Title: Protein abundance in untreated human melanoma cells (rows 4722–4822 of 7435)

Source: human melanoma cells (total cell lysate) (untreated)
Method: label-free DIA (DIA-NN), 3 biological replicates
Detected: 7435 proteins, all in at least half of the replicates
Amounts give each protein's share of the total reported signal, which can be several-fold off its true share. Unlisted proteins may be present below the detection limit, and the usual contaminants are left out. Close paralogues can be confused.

ZNF143 Zinc finger protein 143 [P52747] — 11 ppm
COA4 Cytochrome c oxidase assembly factor 4 homolog, mitochondrial [Q9NYJ1] — 11 ppm
ACTA1 Actin, alpha skeletal muscle [P68133] — 11 ppm
SDHB Succinate dehydrogenase [ubiquinone] iron-sulfur subunit, mitochondrial [P21912] — 11 ppm
ODR4 Protein odr-4 homolog [Q5SWX8] — 11 ppm
QSER1 Glutamine and serine-rich protein 1 [Q2KHR3] — 11 ppm
MMADHC Cobalamin trafficking protein CblD [Q9H3L0] — 11 ppm
SASH1 SAM and SH3 domain-containing protein 1 [O94885] — 11 ppm
GPAT4 Glycerol-3-phosphate acyltransferase 4 [Q86UL3] — 11 ppm
TAF10 Transcription initiation factor TFIID subunit 10 [Q12962] — 11 ppm
RGS18 Regulator of G-protein signaling 18 [Q9NS28] — 11 ppm
CAAP1 Caspase activity and apoptosis inhibitor 1 [Q9H8G2] — 11 ppm
MRPL14 Large ribosomal subunit protein uL14m [Q6P1L8] — 11 ppm
LEO1 RNA polymerase-associated protein LEO1 [Q8WVC0] — 11 ppm, seen in 2 of 3
GPR107 Protein GPR107 [Q5VW38] — 11 ppm
TIMM10 Mitochondrial import inner membrane translocase subunit Tim10 [P62072] — 11 ppm
NUP35 Nucleoporin NUP35 [Q8NFH5] — 11 ppm
GGCX Vitamin K-dependent gamma-carboxylase [P38435] — 11 ppm
NFKBIE NF-kappa-B inhibitor epsilon [O00221] — 11 ppm
ATXN1 Ataxin-1 [P54253] — 11 ppm
PCK2 Phosphoenolpyruvate carboxykinase [GTP], mitochondrial [Q16822] — 11 ppm
ANKH Mineralization regulator ANKH [Q9HCJ1] — 11 ppm
PARP10 Protein mono-ADP-ribosyltransferase PARP10 [Q53GL7] — 11 ppm
DIP2A/DIP2C Disco-interacting protein 2 homolog A [Q14689] — 11 ppm
NDUFS1 NADH-ubiquinone oxidoreductase 75 kDa subunit, mitochondrial [P28331] — 11 ppm
GPR137B Integral membrane protein GPR137B [O60478] — 11 ppm
SETD1A Histone-lysine N-methyltransferase SETD1A [O15047] — 11 ppm
SLC7A11 Cystine/glutamate transporter [Q9UPY5] — 11 ppm
RTKN Rhotekin [Q9BST9] — 11 ppm
TOR1AIP1 Torsin-1A-interacting protein 1 [Q5JTV8] — 11 ppm
RAB43 Ras-related protein Rab-43 [Q86YS6] — 11 ppm
RAI1 Retinoic acid-induced protein 1 [Q7Z5J4] — 11 ppm
RGL2 Ral guanine nucleotide dissociation stimulator-like 2 [O15211] — 11 ppm
IL17RA Interleukin-17 receptor A [Q96F46] — 11 ppm
IFT81 Intraflagellar transport protein 81 homolog [Q8WYA0] — 11 ppm
CCDC138 Coiled-coil domain-containing protein 138 [Q96M89] — 11 ppm
GRAMD1A Protein Aster-A [Q96CP6] — 11 ppm
GFER FAD-linked sulfhydryl oxidase ALR [P55789] — 11 ppm
NADK2 NAD kinase 2, mitochondrial [Q4G0N4] — 11 ppm
SAMD9L Sterile alpha motif domain-containing protein 9-like [Q8IVG5] — 11 ppm
ANGEL2 Protein angel homolog 2 [Q5VTE6] — 11 ppm
DNAJC1 DnaJ homolog subfamily C member 1 [Q96KC8] — 11 ppm
TTC14 Tetratricopeptide repeat protein 14 [Q96N46] — 11 ppm
VEZF1 Vascular endothelial zinc finger 1 [Q14119] — 11 ppm
GLMN Glomulin [Q92990] — 11 ppm
ENGASE Cytosolic endo-beta-N-acetylglucosaminidase [Q8NFI3] — 11 ppm
GOLIM4 Golgi integral membrane protein 4 [O00461] — 11 ppm
TNFRSF14 Tumor necrosis factor receptor superfamily member 14 [Q92956] — 11 ppm
ACBD6 Acyl-CoA-binding domain-containing protein 6 [Q9BR61] — 11 ppm
KHDC4 KH homology domain-containing protein 4 [Q7Z7F0] — 11 ppm
TRIM65 E3 ubiquitin-protein ligase TRIM65 [Q6PJ69] — 11 ppm
LRRC8C Volume-regulated anion channel subunit LRRC8C [Q8TDW0] — 11 ppm
ERMP1 Endoplasmic reticulum metallopeptidase 1 [Q7Z2K6] — 11 ppm
TXNRD2 Thioredoxin reductase 2, mitochondrial [Q9NNW7] — 11 ppm
KIF20A Kinesin-like protein KIF20A [O95235] — 11 ppm
MRPS30 Large ribosomal subunit protein mL65 [Q9NP92] — 11 ppm
SMAD1/SMAD5 Mothers against decapentaplegic homolog 1 [Q15797] — 11 ppm
TXNL4B Thioredoxin-like protein 4B [Q9NX01] — 11 ppm
PIGK GPI-anchor transamidase [Q92643] — 11 ppm
NSRP1 Nuclear speckle splicing regulatory protein 1 [Q9H0G5] — 11 ppm
METTL26 Methyltransferase-like 26 [Q96S19] — 11 ppm
P3H2 Prolyl 3-hydroxylase 2 [Q8IVL5] — 11 ppm
TOP3A DNA topoisomerase 3-alpha [Q13472] — 11 ppm
SAMD4A Protein Smaug homolog 1 [Q9UPU9] — 11 ppm
TRIM14 Tripartite motif-containing protein 14 [Q14142] — 11 ppm
PHC3 Polyhomeotic-like protein 3 [Q8NDX5] — 11 ppm
TRIM56 E3 ubiquitin-protein ligase TRIM56 [Q9BRZ2] — 11 ppm
SURF6 Surfeit locus protein 6 [O75683] — 11 ppm
DHODH Dihydroorotate dehydrogenase (quinone), mitochondrial [Q02127] — 11 ppm
VAMP8 Vesicle-associated membrane protein 8 [Q9BV40] — 11 ppm
GPATCH8 G patch domain-containing protein 8 [Q9UKJ3] — 11 ppm
MED21 Mediator of RNA polymerase II transcription subunit 21 [Q13503] — 11 ppm
CCNC Cyclin-C [P24863] — 11 ppm
NCS1 Neuronal calcium sensor 1 [P62166] — 11 ppm
JMJD8 JmjC domain-containing protein 8 [Q96S16] — 11 ppm
TGFBR1 TGF-beta receptor type-1 [P36897] — 11 ppm
WDTC1 WD and tetratricopeptide repeats protein 1 [Q8N5D0] — 11 ppm
ACSF2 Medium-chain acyl-CoA ligase ACSF2, mitochondrial [Q96CM8] — 10 ppm
MRPS7 Small ribosomal subunit protein uS7m [Q9Y2R9] — 10 ppm
LYRM7 Complex III assembly factor LYRM7 [Q5U5X0] — 10 ppm
MOV10 Helicase MOV-10 [Q9HCE1] — 10 ppm
POMGNT1 Protein O-linked-mannose beta-1,2-N-acetylglucosaminyltransferase 1 [Q8WZA1] — 10 ppm
FARS2 Phenylalanine--tRNA ligase, mitochondrial [O95363] — 10 ppm
BCL9 B-cell CLL/lymphoma 9 protein [O00512] — 10 ppm
SLC24A5 Sodium/potassium/calcium exchanger 5 [Q71RS6] — 10 ppm
GGACT Gamma-glutamylaminecyclotransferase [Q9BVM4] — 10 ppm
UFSP2 Ufm1-specific protease 2 [Q9NUQ7] — 10 ppm
MEF2A/MEF2C/MEF2D Myocyte-specific enhancer factor 2A [Q02078] — 10 ppm
TMEM184C Transmembrane protein 184C [Q9NVA4] — 10 ppm
TMEM165 Putative divalent cation/proton antiporter TMEM165 [Q9HC07] — 10 ppm
KIF22 Kinesin-like protein KIF22 [Q14807] — 10 ppm
PROCR Endothelial protein C receptor [Q9UNN8] — 10 ppm
SCO1 Protein SCO1 homolog, mitochondrial [O75880] — 10 ppm
KDM4B Lysine-specific demethylase 4B [O94953] — 10 ppm
PTPRM Receptor-type tyrosine-protein phosphatase mu [P28827] — 10 ppm
EAPP E2F-associated phosphoprotein [Q56P03] — 10 ppm
DOCK6 Dedicator of cytokinesis protein 6 [Q96HP0] — 10 ppm
IQGAP3 Ras GTPase-activating-like protein IQGAP3 [Q86VI3] — 10 ppm
CARS2 Probable cysteine--tRNA ligase, mitochondrial [Q9HA77] — 10 ppm
RBM45 RNA-binding protein 45 [Q8IUH3] — 10 ppm
HOXB4 Homeobox protein Hox-B4 [P17483] — 10 ppm